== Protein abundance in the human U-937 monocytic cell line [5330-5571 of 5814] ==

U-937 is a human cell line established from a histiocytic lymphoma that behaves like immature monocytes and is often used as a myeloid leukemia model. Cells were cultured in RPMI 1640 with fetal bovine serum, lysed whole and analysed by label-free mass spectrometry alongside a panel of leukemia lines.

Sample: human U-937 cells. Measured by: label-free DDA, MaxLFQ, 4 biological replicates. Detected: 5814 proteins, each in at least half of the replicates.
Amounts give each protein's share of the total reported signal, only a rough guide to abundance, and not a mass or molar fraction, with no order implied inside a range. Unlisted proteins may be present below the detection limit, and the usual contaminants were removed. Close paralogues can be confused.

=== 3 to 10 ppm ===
BRCA1-A complex subunit Abraxas 1 (ABRAXAS1) [Q6UWZ7]; Double-stranded RNA-specific editase 1 (ADARB1) [P78563]; tRNA-specific adenosine deaminase 2 (ADAT2) [Q7Z6V5]; Cytosolic carboxypeptidase 1 (AGTPBP1) [Q9UPW5]; Dolichyl pyrophosphate Glc1Man9GlcNAc2 alpha-1,3-glucosyltransferase (ALG8) [Q9BVK2]; S-adenosylmethionine decarboxylase proenzyme (AMD1) [P17707]; Ankyrin repeat domain-containing protein 39 (ANKRD39) [Q53RE8]; Ankyrin repeat domain-containing protein 54 (ANKRD54) [Q6NXT1]; AP-4 complex subunit epsilon-1 (AP4E1) [Q9UPM8]; AP-4 complex subunit mu-1 (AP4M1) [O00189]; AP-5 complex subunit beta-1 (AP5B1) [Q2VPB7]; Apolipoprotein L2 (APOL2) [Q9BQE5].
Cotranscriptional regulator ARB2A (ARB2A) [Q8WUF8]; Rho GTPase-activating protein 9 (ARHGAP9) [Q9BRR9]; Arylsulfatase A (ARSA) [P15289]; Ankyrin repeat and SOCS box protein 6 (ASB6) [Q9NWX5]; ASNSD1 upstream open reading frame protein (ASDURF) [L0R819]; Isoaspartyl peptidase/L-asparaginase (ASRGL1) [Q7L266]; Putative Polycomb group protein ASXL2 (ASXL2) [Q76L83]; Autophagy-related protein 101 (ATG101) [Q9BSB4]; Ubiquitin-like protein ATG12 (ATG12) [O94817]; Autophagy-related protein 2 homolog B (ATG2B) [Q96BY7]; Serine/threonine-protein kinase ATR (ATR) [Q13535]; Beta-1,3-glucosyltransferase (B3GLCT) [Q6Y288].
Bcl-2-related protein A1 (BCL2A1) [Q16548]; Bcl-2-like protein 1 (BCL2L1) [Q07817]; B-cell CLL/lymphoma 7 protein family member C (BCL7C) [Q8WUZ0]; Baculoviral IAP repeat-containing protein 5 (BIRC5) [O15392]; Bromodomain-containing protein 7 (BRD7) [Q9NPI1]; C1GALT1-specific chaperone 1 (C1GALT1C1) [Q96EU7]; Mitochondrial protein C2orf69 (C2orf69) [Q8N8R5]; Uncharacterized protein C3orf38 (C3orf38) [Q5JPI3]; Caspase recruitment domain-containing protein 8 (CARD8) [Q9Y2G2]; Coiled-coil domain-containing protein 88B (CCDC88B) [A6NC98]; Cyclin-D1-binding protein 1 (CCNDBP1) [O95273]; Cyclin-Y (CCNY) [Q8ND76].
Cell division cycle-associated protein 3 (CDCA3) [Q99618]; Cyclin-dependent kinase inhibitor 1B (CDKN1B) [P46527]; Centrosomal protein of 152 kDa (CEP152) [O94986]; Cilia- and flagella-associated protein 36 (CFAP36) [Q96G28]; Small ribosomal subunit protein mS37 (CHCHD1) [Q96BP2]; CLK4-associating serine/arginine rich protein (CLASRP) [Q8N2M8]; CAP-Gly domain-containing linker protein 2 (CLIP2) [Q9UDT6]; Dual specificity protein kinase CLK2 (CLK2) [P49760]; Bis(monoacylglycero)phosphate synthase CLN5 (CLN5) [O75503]; Coronin-2A (CORO2A) [Q92828]; DNA-directed RNA polymerase III subunit RPC9 (CRCP) [O75575]; Cyclic AMP-responsive element-binding protein 1 (CREB1/CREM) [P16220].
CREB-regulated transcription coactivator 1 (CRTC1) [Q6UUV9]; Lambda-crystallin homolog (CRYL1) [Q9Y2S2]; Granulocyte-macrophage colony-stimulating factor receptor subunit alpha (CSF2RA) [P15509]; Chondroitin sulfate N-acetylgalactosaminyltransferase 2 (CSGALNACT2) [Q8N6G5]; Casein kinase I isoform epsilon (CSNK1E) [P49674]; ATP-dependent RNA helicase DDX19B (DDX19B) [Q9UMR2]; Protein DENND6A (DENND6A) [Q8IWF6]; D-glutamate cyclase, mitochondrial (DGLUCY) [Q7Z3D6]; Protein kintoun (DNAAF2) [Q9NVR5]; Diphthine--ammonia ligase (DPH6) [Q7L8W6]; tRNA-uridine aminocarboxypropyltransferase 1 (DTWD1) [Q8N5C7]; E3 ubiquitin-protein ligase DTX3L (DTX3L) [Q8TDB6].
Evolutionarily conserved signaling intermediate in Toll pathway, mitochondrial (ECSIT) [Q9BQ95]; Protein ECT2 (ECT2) [Q9H8V3]; Epidermal growth factor-like protein 7 (EGFL7) [Q9UHF1]; Peroxisomal bifunctional enzyme (EHHADH) [Q08426]; ETS-related transcription factor Elf-2 (ELF2) [Q15723]; ER membrane protein complex subunit 10 (EMC10) [Q5UCC4]; ER membrane protein complex subunit 4 (EMC4) [Q5J8M3]; Constitutive coactivator of PPAR-gamma-like protein 2 (FAM120C) [Q9NX05]; Protein FAM234A (FAM234A) [Q9H0X4]; F-box/LRR-repeat protein 12 (FBXL12) [Q9NXK8]; FAD-dependent oxidoreductase domain-containing protein 2 (FOXRED2) [Q8IWF2]; FERM domain-containing protein 3 (FRMD3) [A2A2Y4].
GRIP and coiled-coil domain-containing protein 1 (GCC1) [Q96CN9]; Glutaredoxin-2, mitochondrial (GLRX2) [Q9NS18]; Glycolipid transfer protein (GLTP) [Q9NZD2]; Guanine nucleotide-binding protein subunit alpha-15 (GNA15) [P30679]; G protein pathway suppressor 2 (GPS2) [Q13227]; General transcription factor IIH subunit 5 (GTF2H5) [Q6ZYL4]; Histone deacetylase 8 (HDAC8) [Q9BY41]; Holliday junction recognition protein (HJURP) [Q8NCD3]; HLA class I histocompatibility antigen, alpha chain E (HLA-E) [P13747]; Insulin-like growth factor-binding protein 7 (IGFBP7) [Q16270]; Interleukin-6 receptor subunit alpha (IL6R) [P08887]; Protein IMPACT (IMPACT) [Q9P2X3].
INO80 complex subunit E (INO80E) [Q8NBZ0]; Inositol hexakisphosphate kinase 1 (IP6K1) [Q92551]; IQ calmodulin-binding motif-containing protein 1 (IQCB1) [Q15051]; Integrin alpha-V (ITGAV) [P06756]; Protein JTB (JTB) [O76095]; Kalirin (KALRN) [O60229]; Intermediate conductance calcium-activated potassium channel protein 4 (KCNN4) [O15554]; Lysine-specific histone demethylase 2 (KDM1B) [Q8NB78]; Dyslexia-associated protein KIAA0319-like protein (KIAA0319L) [Q8IZA0]; Krueppel-like factor 13 (KLF13) [Q9Y2Y9]; Kelch domain-containing protein 3 (KLHDC3) [Q9BQ90]; Lysosomal-associated transmembrane protein 5 (LAPTM5) [Q13571].
Low-density lipoprotein receptor (LDLR) [P01130]; Leukocyte receptor cluster member 1 (LENG1) [Q96BZ8]; Lipoyl synthase, mitochondrial (LIAS) [O43766]; Protein lin-54 homolog (LIN54) [Q6MZP7]; Protein lin-9 homolog (LIN9) [Q5TKA1]; Lethal(2) giant larvae protein homolog 1 (LLGL1) [Q15334]; Lipase maturation factor 2 (LMF2) [Q9BU23]; Rhombotin-2 (LMO2) [P25791]; Volume-regulated anion channel subunit LRRC8A (LRRC8A) [Q8IWT6]; Core histone macro-H2A.2 (MACROH2A2) [Q9P0M6]; Mitogen-activated protein kinase kinase kinase 2 (MAP3K2) [Q9Y2U5]; Ensconsin (MAP7) [Q14244].
Microspherule protein 1 (MCRS1) [Q96EZ8]; 12S rRNA N(4)-cytidine methyltransferase METTL15 (METTL15) [A6NJ78]; M-phase-specific PLK1-interacting protein (MPLKIP) [Q8TAP9]; Transcription termination factor 3, mitochondrial (MTERF3) [Q96E29]; Mitochondrial fission regulator 2 (MTFR2) [Q6P444]; Phosphatidylinositol-3-phosphate phosphatase MTMR1 (MTMR1) [Q13613]; Myotubularin-related protein 9 (MTMR9) [Q96QG7]; Deubiquitinase MYSM1 (MYSM1) [Q5VVJ2]; NGFI-A-binding protein 2 (NAB2) [Q15742]; Nuclear receptor coactivator 6 (NCOA6) [Q14686]; NADPH-dependent diflavin oxidoreductase 1 (NDOR1) [Q9UHB4]; NADH dehydrogenase [ubiquinone] 1 alpha subcomplex subunit 11 (NDUFA11) [Q86Y39].
NADH dehydrogenase (ubiquinone) complex I, assembly factor 6 (NDUFAF6) [Q330K2]; Nectin-1 (NECTIN1) [Q15223]; Nuclear factor 1 X-type (NFIX) [Q14938]; NLR family member X1 (NLRX1) [Q86UT6]; Nucleoside diphosphate kinase 6 (NME6) [O75414]; GATOR1 complex protein NPRL3 (NPRL3) [Q12980]; 5'-nucleotidase domain-containing protein 2 (NT5DC2) [Q9H857]; Endonuclease III-like protein 1 (NTHL1) [P78549]; NTF2-related export protein 2 (NXT2) [Q9NPJ8]; Inositol polyphosphate 5-phosphatase OCRL (OCRL) [Q01968]; OTU domain-containing protein 5 (OTUD5) [Q96G74]; PAXIP1-associated glutamate-rich protein 1 (PAGR1) [Q9BTK6].
Serine/threonine-protein kinase PAK 4 (PAK4) [O96013]; PAN2-PAN3 deadenylation complex subunit PAN3 (PAN3) [Q58A45]; Probable proline--tRNA ligase, mitochondrial (PARS2) [Q7L3T8]; Pterin-4-alpha-carbinolamine dehydratase 2 (PCBD2) [Q9H0N5]; Prenylcysteine oxidase 1-like (PCYOX1L) [Q8NBM8]; GPI ethanolamine phosphate transferase 1 (PIGN) [O95427]; Inactive phospholipase C-like protein 2 (PLCL2) [Q9UPR0]; Phospholipid transfer protein (PLTP) [P55058]; Plexin-B2 (PLXNB2) [O15031]; Patatin-like phospholipase domain-containing protein 2 (PNPLA2) [Q96AD5]; Podocalyxin-like protein 2 (PODXL2) [Q9NZ53]; Phosphopantothenoylcysteine decarboxylase (PPCDC) [Q96CD2].
Liprin-beta-1 (PPFIBP1) [Q86W92]; Serine/threonine-protein phosphatase 6 regulatory subunit 2 (PPP6R2) [O75170]; Protein kinase C epsilon type (PRKCE) [Q02156]; Presenilin-1 (PSEN1) [P49768]; Prostacyclin synthase (PTGIS) [Q16647]; tRNA pseudouridine synthase-like 1 (PUSL1) [Q8N0Z8]; Peroxisomal membrane protein 2 (PXMP2) [Q9NR77]; DNA repair protein RAD51 homolog 3 (RAD51C) [O43502]; Ral GTPase-activating protein subunit beta (RALGAPB) [Q86X10]; Retinoic acid receptor alpha (RARA) [P10276]; Roquin-1 (RC3H1) [Q5TC82]; Reticulophagy regulator 2 (RETREG2) [Q8NC44].
Reticulophagy regulator 3 (RETREG3) [Q86VR2]; E3 ubiquitin-protein ligase RNF220 (RNF220) [Q5VTB9]; E3 ubiquitin-protein ligase RNF31 (RNF31) [Q96EP0]; RPA-interacting protein (RPAIN) [Q86UA6]; Ribonuclease P protein subunit p25-like protein (RPP25L) [Q8N5L8]; Ras-related protein R-Ras (RRAS) [P10301]; RWD domain-containing protein 1 (RWDD1) [Q9H446]; Protein S100-B (S100B) [P04271]; SAC3 domain-containing protein 1 (SAC3D1) [A6NKF1]; Sterile alpha motif domain-containing protein 9 (SAMD9) [Q5K651]; Secretory carrier-associated membrane protein 4 (SCAMP4) [Q969E2]; Sodium channel and clathrin linker 1 (SCLT1) [Q96NL6].
Epimerase family protein SDR39U1 (SDR39U1) [Q9NRG7]; SH3 domain-binding protein 2 (SH3BP2) [P78314]; Paired amphipathic helix protein Sin3b (SIN3B) [O75182]; SIN3-HDAC complex-associated factor (SINHCAF) [Q9NP50]; Solute carrier family 15 member 4 (SLC15A4) [Q8N697]; Mitochondrial basic amino acids transporter (SLC25A29) [Q8N8R3]; Proton-coupled zinc antiporter SLC30A9, mitochondrial (SLC30A9) [Q6PML9]; Metal cation symporter ZIP8 (SLC39A8) [Q9C0K1]; Schlafen family member 13 (SLFN13) [Q68D06]; Protein Spindly (SPDL1) [Q96EA4]; SPRY domain-containing protein 4 (SPRYD4) [Q8WW59]; Single-stranded DNA-binding protein 4 (SSBP4) [Q9BWG4].
Synaptogyrin-1 (SYNGR1) [O43759]; TAF5-like RNA polymerase II p300/CBP-associated factor-associated factor 65 kDa subunit 5L (TAF5L) [O75529]; Transmembrane anterior posterior transformation protein 1 homolog (TAPT1) [Q6NXT6]; Tax1-binding protein 3 (TAX1BP3) [O14907]; TBC1 domain family member 1 (TBC1D1) [Q86TI0]; Tudor and KH domain-containing protein (TDRKH) [Q9Y2W6]; Terminal nucleotidyltransferase 4B (TENT4B) [Q8NDF8]; Transmembrane protein 230 (TMEM230) [Q96A57]; Tumor protein p63-regulated gene 1-like protein (TPRG1L) [Q5T0D9]; Trafficking protein particle complex subunit 6A (TRAPPC6A) [O75865]; E3 ubiquitin-protein ligase TRIM22 (TRIM22) [Q8IYM9]; E3 ubiquitin-protein ligase TRIM32 (TRIM32) [Q13049].
Cdc42-interacting protein 4 (TRIP10) [Q15642]; tRNA methyltransferase 10 homolog A (TRMT10A) [Q8TBZ6]; Mitochondrial tRNA-specific 2-thiouridylase 1 (TRMU) [O75648]; UBA-like domain-containing protein 1 (UBALD1) [Q8TB05]; Pantetheinase (VNN1) [O95497]; V-type immunoglobulin domain-containing suppressor of T-cell activation (VSIR) [Q9H7M9]; WD repeat-containing protein 81 (WDR81) [Q562E7]; Wee1-like protein kinase (WEE1) [P30291]; Protein YIPF3 (YIPF3) [Q9GZM5]; Zinc finger and BTB domain-containing protein 14 (ZBTB14) [O43829]; Palmitoyltransferase ZDHHC13 (ZDHHC13) [Q8IUH4]; Palmitoyltransferase ZDHHC20 (ZDHHC20) [Q5W0Z9].
Palmitoyltransferase ZDHHC3 (ZDHHC3) [Q9NYG2]; Zinc finger TRAF-type-containing protein 1 (ZFTRAF1) [P0DTL6]; Zinc finger FYVE domain-containing protein 1 (ZFYVE1) [Q9HBF4]; Zinc finger FYVE domain-containing protein 16 (ZFYVE16) [Q7Z3T8]; Abscission/NoCut checkpoint regulator (ZFYVE19) [Q96K21]; Zinc finger protein 121 (ZNF121) [P58317]; Zinc finger protein 217 (ZNF217) [O75362]; Zinc finger protein 430 (ZNF430) [Q9H8G1]; Zinc finger protein 579 (ZNF579) [Q8NAF0]; Zinc finger protein 668 (ZNF668) [Q96K58]; NFX1-type zinc finger-containing protein 1 (ZNFX1) [Q9P2E3].

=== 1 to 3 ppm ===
Mth938 domain-containing protein (AAMDC) [Q9H7C9]; Caspase recruitment domain-containing protein 6 (CARD6) [Q9BX69]; Collagen alpha-1(I) chain (COL1A1) [P02452]; Dephospho-CoA kinase domain-containing protein (DCAKD) [Q8WVC6]; Dehydrodolichyl diphosphate synthase complex subunit DHDDS (DHDDS) [Q86SQ9]; Dystonin (DST) [Q03001]; F-BAR and double SH3 domains protein 2 (FCHSD2) [O94868]; Galactose-1-phosphate uridylyltransferase (GALT) [P07902]; Haloacid dehalogenase-like hydrolase domain-containing protein 3 (HDHD3) [Q9BSH5]; Integrator complex subunit 15 (INTS15) [Q96N11]; Histone acetyltransferase KAT5 (KAT5) [Q92993]; Neurofibromin (NF1) [P21359].
Phosducin-like protein (PDCL) [Q13371]; Proline-rich protein 3 (PRR3) [P79522]; R3H and coiled-coil domain-containing protein 1 (R3HCC1) [Q9Y3T6]; RNA-binding region-containing protein 3 (RNPC3) [Q96LT9]; Ribosomal protein uL24-like (RPL26L1) [Q9UNX3]; Protein-associating with the carboxyl-terminal domain of ezrin (SCYL3) [Q8IZE3]; Sulfate transporter (SLC26A2) [P50443]; Sorting nexin-4 (SNX4) [O95219]; Spectrin beta chain, erythrocytic (SPTB) [P11277]; Serine/threonine-protein kinase STK11 (STK11) [Q15831]; Syntaxin-11 (STX11) [O75558]; Carabin (TBC1D10C) [Q8IV04].
Transient receptor potential cation channel subfamily M member 7 (TRPM7) [Q96QT4]; Homeobox protein unc-4 homolog (UNCX) [A6NJT0]; Zinc finger CCHC domain-containing protein 7 (ZCCHC7) [Q8N3Z6].